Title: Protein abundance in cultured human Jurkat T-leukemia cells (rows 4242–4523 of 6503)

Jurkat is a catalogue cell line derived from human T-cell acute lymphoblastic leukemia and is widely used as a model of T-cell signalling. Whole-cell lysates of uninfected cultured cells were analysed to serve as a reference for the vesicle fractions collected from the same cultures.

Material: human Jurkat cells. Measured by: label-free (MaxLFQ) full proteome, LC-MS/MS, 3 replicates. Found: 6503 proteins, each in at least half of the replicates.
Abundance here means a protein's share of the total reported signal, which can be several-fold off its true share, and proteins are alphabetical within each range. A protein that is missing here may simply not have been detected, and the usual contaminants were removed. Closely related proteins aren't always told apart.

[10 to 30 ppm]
GEMIN2 (Gem-associated protein 2); INTS12 (Integrator complex subunit 12); KANSL2 (KAT8 regulatory NSL complex subunit 2); PIGK (GPI-anchor transamidase); POLR3D (DNA-directed RNA polymerase III subunit RPC4); SCARB2 (Lysosome membrane protein 2); SIVA1 (Apoptosis regulatory protein Siva).

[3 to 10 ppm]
ABI3 (ABI gene family member 3); ABRAXAS1 (BRCA1-A complex subunit Abraxas 1); ACBD6 (Acyl-CoA-binding domain-containing protein 6); ACTR6 (Actin-related protein 6); ADAT2 (tRNA-specific adenosine deaminase 2); AGAP2 (Arf-GAP with GTPase, ANK repeat and PH domain-containing protein 2); AGPAT1 (1-acyl-sn-glycerol-3-phosphate acyltransferase alpha); ALG1 (Chitobiosyldiphosphodolichol beta-mannosyltransferase); ALG13 (UDP-N-acetylglucosamine transferase subunit ALG13); ALG9 (Alpha-1,2-mannosyltransferase ALG9); ANKRD27 (Ankyrin repeat domain-containing protein 27); ANO10 (Anoctamin-10).
AP1S1 (AP-1 complex subunit sigma-1A); AP1S2 (AP-1 complex subunit sigma-2); AP4E1 (AP-4 complex subunit epsilon-1); APTX (Aprataxin); ARAF (Serine/threonine-protein kinase A-Raf); ARFRP1 (ADP-ribosylation factor-related protein 1); ARG2 (Arginase-2, mitochondrial); ARIH2 (E3 ubiquitin-protein ligase ARIH2); ARL5B (ADP-ribosylation factor-like protein 5B); ARMH3 (Armadillo-like helical domain-containing protein 3); ASAP1 (Arf-GAP with SH3 domain, ANK repeat and PH domain-containing protein 1); ASDURF (ASNSD1 upstream open reading frame protein).
ASF1B (Histone chaperone ASF1B); ATE1 (Arginyl-tRNA--protein transferase 1); ATG16L1 (Autophagy-related protein 16-1); ATL2 (Atlastin-2); ATR (Serine/threonine-protein kinase ATR); AURKA (Aurora kinase A); AVEN (Cell death regulator Aven); BAG4 (BAG family molecular chaperone regulator 4); BLTP3A (Bridge-like lipid transfer protein family member 3A); BMI1 (Polycomb complex protein BMI-1); BRAP (BRCA1-associated protein); C11orf68 (UPF0696 protein C11orf68).
C5orf22 (UPF0489 protein C5orf22); CAMK2D (Calcium/calmodulin-dependent protein kinase type II subunit delta); CAPN7 (Calpain-7); CBR4 (3-oxoacyl-[acyl-carrier-protein] reductase); CCDC77 (Coiled-coil domain-containing protein 77); CCDC88C (Protein Daple); CCDC9 (Coiled-coil domain-containing protein 9); CCDC97 (Coiled-coil domain-containing protein 97); CCNB2 (G2/mitotic-specific cyclin-B2); CD28 (T-cell-specific surface glycoprotein CD28); CD63 (CD63 antigen); CD7 (T-cell antigen CD7).
CDK4 (Cyclin-dependent kinase 4); CDKN2C (Cyclin-dependent kinase 4 inhibitor C); CENPB (Major centromere autoantigen B); CENPK (Centromere protein K); CEP290 (Centrosomal protein of 290 kDa); CEP63 (Centrosomal protein of 63 kDa); CHD2 (Chromodomain-helicase-DNA-binding protein 2); CHTF8 (Chromosome transmission fidelity protein 8 homolog); CLP1 (Polyribonucleotide 5'-hydroxyl-kinase Clp1); CLYBL (Citramalyl-CoA lyase, mitochondrial); COG1 (Conserved oligomeric Golgi complex subunit 1); COG2 (Conserved oligomeric Golgi complex subunit 2).
COG3 (Conserved oligomeric Golgi complex subunit 3); COMMD5 (COMM domain-containing protein 5); COQ5 (2-methoxy-6-polyprenyl-1,4-benzoquinol methylase, mitochondrial); COQ8A (Atypical kinase COQ8A, mitochondrial); COX20 (Cytochrome c oxidase assembly protein COX20, mitochondrial); CRACR2A (EF-hand calcium-binding domain-containing protein 4B); CYFIP1 (Cytoplasmic FMR1-interacting protein 1); DENND11 (DENN domain-containing protein 11); DENND4C (DENN domain-containing protein 4C); DFFB (DNA fragmentation factor subunit beta); DGCR8 (Microprocessor complex subunit DGCR8); DGLUCY (D-glutamate cyclase, mitochondrial).
DGUOK (Deoxyguanosine kinase, mitochondrial); DIAPH3 (Protein diaphanous homolog 3); DMAC2 (Distal membrane-arm assembly complex protein 2); DNAJB2 (DnaJ homolog subfamily B member 2); DNMT3A (DNA (cytosine-5)-methyltransferase 3A); DNTT (DNA nucleotidylexotransferase); DSCC1 (Sister chromatid cohesion protein DCC1); EI24 (Etoposide-induced protein 2.4 homolog); EIF5A2 (Eukaryotic translation initiation factor 5A-2); ELP4 (Elongator complex protein 4); EMC10 (ER membrane protein complex subunit 10); EML3 (Echinoderm microtubule-associated protein-like 3).
ERAL1 (GTPase Era, mitochondrial); ERCC4 (DNA repair endonuclease XPF); ERG28 (Ergosterol biosynthetic protein 28 homolog); FAM221A (Protein FAM221A); FBXO7 (F-box only protein 7); FHOD1 (FH1/FH2 domain-containing protein 1); FSAF1 (40S small subunit processome assembly factor 1); FTL (Ferritin light chain); FUCA1 (Tissue alpha-L-fucosidase); FYTTD1 (UAP56-interacting factor); GALNT12 (Polypeptide N-acetylgalactosaminyltransferase 12); GAN (Gigaxonin).
GAS7 (Growth arrest-specific protein 7); GCA (Grancalcin); GPATCH4 (G patch domain-containing protein 4); GTF2A1 (Transcription initiation factor IIA subunit 1); GTF3A (Transcription factor IIIA); HAUS8 (HAUS augmin-like complex subunit 8); HDDC3 (Guanosine-3',5'-bis(diphosphate) 3'-pyrophosphohydrolase MESH1); HEATR6 (HEAT repeat-containing protein 6); HECTD3 (E3 ubiquitin-protein ligase HECTD3); HINT3 (Adenosine 5'-monophosphoramidase HINT3); HLCS (Biotin--protein ligase); ICAM1 (Intercellular adhesion molecule 1).
ING5 (Inhibitor of growth protein 5); INTS8 (Integrator complex subunit 8); IRF2BPL (Probable E3 ubiquitin-protein ligase IRF2BPL); KANSL1 (KAT8 regulatory NSL complex subunit 1); KANSL3 (KAT8 regulatory NSL complex subunit 3); KIDINS220 (Kinase D-interacting substrate of 220 kDa); KIF13B (Kinesin-like protein KIF13B); KIN (DNA/RNA-binding protein KIN17); KRAS (GTPase KRas); LAIR1 (Leukocyte-associated immunoglobulin-like receptor 1); LENG1 (Leukocyte receptor cluster member 1); LGALS8 (Galectin-8).
LIMD1 (LIM domain-containing protein 1); LIPA (Lysosomal acid lipase/cholesteryl ester hydrolase); LLGL1 (Lethal(2) giant larvae protein homolog 1); LMAN2L (VIP36-like protein); LPP (Lipoma-preferred partner); LRCH1 (Leucine-rich repeat and calponin homology domain-containing protein 1); LRRK2 (Leucine-rich repeat serine/threonine-protein kinase 2); MAP3K4 (Mitogen-activated protein kinase kinase kinase 4); MAP4K5 (Mitogen-activated protein kinase kinase kinase kinase 5); MAPK9 (Mitogen-activated protein kinase 9); MBD4 (Methyl-CpG-binding domain protein 4); MCRS1 (Microspherule protein 1).
MED24 (Mediator of RNA polymerase II transcription subunit 24); MED8 (Mediator of RNA polymerase II transcription subunit 8); MEMO1 (Protein MEMO1); METTL1 (tRNA (guanine-N(7)-)-methyltransferase); MLYCD (Malonyl-CoA decarboxylase, mitochondrial); MOCS3 (Adenylyltransferase and sulfurtransferase MOCS3); MORC3 (MORC family CW-type zinc finger protein 3); MRFAP1 (MORF4 family-associated protein 1); MRPL10 (Large ribosomal subunit protein uL10m); MTIF3 (Translation initiation factor IF-3, mitochondrial); MTM1 (Myotubularin); MTMR9 (Myotubularin-related protein 9).
NAA40 (N-alpha-acetyltransferase 40); NDRG2 (Protein NDRG2); NDUFA11 (NADH dehydrogenase [ubiquinone] 1 alpha subcomplex subunit 11); NDUFB4 (NADH dehydrogenase [ubiquinone] 1 beta subcomplex subunit 4); NFKBIB (NF-kappa-B inhibitor beta); NFYA (Nuclear transcription factor Y subunit alpha); NFYB (Nuclear transcription factor Y subunit beta); NT5C3A (Cytosolic 5'-nucleotidase 3A); NUDT16L1 (Tudor-interacting repair regulator protein); OGA (Protein O-GlcNAcase); OPA3 (Optic atrophy 3 protein); OPLAH (5-oxoprolinase).
OTUD4 (OTU domain-containing protein 4); PALD1 (Paladin); PARP2 (Poly [ADP-ribose] polymerase 2); PAXIP1 (PAX-interacting protein 1); PCCA (Propionyl-CoA carboxylase alpha chain, mitochondrial); PDRG1 (p53 and DNA damage-regulated protein 1); PELI2 (E3 ubiquitin-protein ligase pellino homolog 2); PHF2 (Lysine-specific demethylase PHF2); PHF21A (PHD finger protein 21A); PHKA2 (Phosphorylase b kinase regulatory subunit alpha, liver isoform); PIAS1 (E3 SUMO-protein ligase PIAS1); PIBF1 (Progesterone-induced-blocking factor 1).
PIK3CA (Phosphatidylinositol 4,5-bisphosphate 3-kinase catalytic subunit alpha isoform); PISD (Phosphatidylserine decarboxylase proenzyme, mitochondrial); PMF1 (Polyamine-modulated factor 1); PMS1 (PMS1 protein homolog 1); PNKD (Probable thioesterase PNKD); POLR2M (DNA-directed RNA polymerase II subunit GRINL1A); PPIL2 (RING-type E3 ubiquitin-protein ligase PPIL2); PRKRIP1 (PRKR-interacting protein 1); PRMT9 (Protein arginine N-methyltransferase 9); PRORP (Mitochondrial ribonuclease P catalytic subunit); PTBP2 (Polypyrimidine tract-binding protein 2); PTPN9 (Tyrosine-protein phosphatase non-receptor type 9).
RAD51 (DNA repair protein RAD51 homolog 1); RALBP1 (RalA-binding protein 1); RALGAPA1 (Ral GTPase-activating protein subunit alpha-1); RAPGEF6 (Rap guanine nucleotide exchange factor 6); RASA1 (Ras GTPase-activating protein 1); RBCK1 (RanBP-type and C3HC4-type zinc finger-containing protein 1); RCHY1 (RING finger and CHY zinc finger domain-containing protein 1); RDH13 (Retinol dehydrogenase 13); RFX5 (DNA-binding protein RFX5); RNASEL (2-5A-dependent ribonuclease); RNF123 (E3 ubiquitin-protein ligase RNF123); RNF5 (E3 ubiquitin-protein ligase RNF5).
RP9 (Retinitis pigmentosa 9 protein); RPAP2 (Putative RNA polymerase II subunit B1 CTD phosphatase RPAP2); RPS6KA5 (Ribosomal protein S6 kinase alpha-5); RPUSD2 (Pseudouridylate synthase RPUSD2); RRAS2 (Ras-related protein R-Ras2); RTN4IP1 (NAD(P)H oxidoreductase RTN4IP1, mitochondrial); SBF1 (Myotubularin-related protein 5); SCRN2 (Secernin-2); SDR39U1 (Epimerase family protein SDR39U1); SEMA4A (Semaphorin-4A); SERINC3 (Serine incorporator 3); SETX (Probable helicase senataxin).
SKA2 (Spindle and kinetochore-associated protein 2); SLC25A19 (Mitochondrial thiamine pyrophosphate carrier); SLC25A44 (Solute carrier family 25 member 44); SLC35F6 (Solute carrier family 35 member F6); SMC1B (Structural maintenance of chromosomes protein 1B); SNAPC5 (snRNA-activating protein complex subunit 5); SNUPN (Snurportin-1); SPG21 (Maspardin); SPINT2 (Kunitz-type protease inhibitor 2); SQSTM1 (Sequestosome-1); SRA1 (Steroid receptor RNA activator 1); SRBD1 (S1 RNA-binding domain-containing protein 1).
SRXN1 (Sulfiredoxin-1); STK3 (Serine/threonine-protein kinase 3); SUN1 (SUN domain-containing protein 1); SUPT4H1 (Transcription elongation factor SPT4); SVIP (Small VCP/p97-interacting protein); TAF1 (Transcription initiation factor TFIID subunit 1); TAF10 (Transcription initiation factor TFIID subunit 10); TAF5 (Transcription initiation factor TFIID subunit 5); TANC1 (Protein TANC1); TAX1BP1 (Tax1-binding protein 1); TAX1BP3 (Tax1-binding protein 3); TBC1D10A (TBC1 domain family member 10A).
TBC1D13 (TBC1 domain family member 13); TBC1D2B (TBC1 domain family member 2B); TBCC (Tubulin-specific chaperone C); TBPL1 (TATA box-binding protein-like 1); TCEAL4 (Transcription elongation factor A protein-like 4); TENT4B (Terminal nucleotidyltransferase 4B); THAP12 (52 kDa repressor of the inhibitor of the protein kinase); THEM6 (Protein THEM6); THG1L (Probable tRNA(His) guanylyltransferase); TLE4 (Transducin-like enhancer protein 4); TLK1 (Serine/threonine-protein kinase tousled-like 1); TMEM141 (Transmembrane protein 141).
TOM1 (Target of Myb1 membrane trafficking protein); TRAF5 (TNF receptor-associated factor 5); TRAF6 (TNF receptor-associated factor 6); TRAPPC12 (Trafficking protein particle complex subunit 12); TRAPPC8 (Trafficking protein particle complex subunit 8); TRIAP1 (TP53-regulated inhibitor of apoptosis 1); TRIM21 (E3 ubiquitin-protein ligase TRIM21); TRNAU1AP (tRNA selenocysteine 1-associated protein 1); TSC2 (Tuberin); TSEN54 (tRNA-splicing endonuclease subunit Sen54); TSSC4 (U5 small nuclear ribonucleoprotein TSSC4); TXNL4B (Thioredoxin-like protein 4B).
UBE2E2/UBE2E3 (Ubiquitin-conjugating enzyme E2 E2); UBE2T (Ubiquitin-conjugating enzyme E2 T); UBXN6 (UBX domain-containing protein 6); UCKL1 (Uridine-cytidine kinase-like 1); URI1 (Unconventional prefoldin RPB5 interactor 1); USP34 (Ubiquitin carboxyl-terminal hydrolase 34); VEZF1 (Vascular endothelial zinc finger 1); VPS26C (Vacuolar protein sorting-associated protein 26C); WARS2 (Tryptophan--tRNA ligase, mitochondrial); WDR6 (tRNA (34-2'-O)-methyltransferase regulator WDR6); YEATS2 (YEATS domain-containing protein 2); YIPF5 (Protein YIPF5).
YTHDF1 (YTH domain-containing family protein 1); ZCCHC3 (Zinc finger CCHC domain-containing protein 3); ZDHHC13 (Palmitoyltransferase ZDHHC13); ZDHHC20 (Palmitoyltransferase ZDHHC20); ZFAND6 (AN1-type zinc finger protein 6); ZFPL1 (Zinc finger protein-like 1); ZGPAT (Zinc finger CCCH-type with G patch domain-containing protein); ZNF146 (Zinc finger protein OZF); ZNF318 (Zinc finger protein 318); ZNF330 (Zinc finger protein 330); ZNF512B (Zinc finger protein 512B).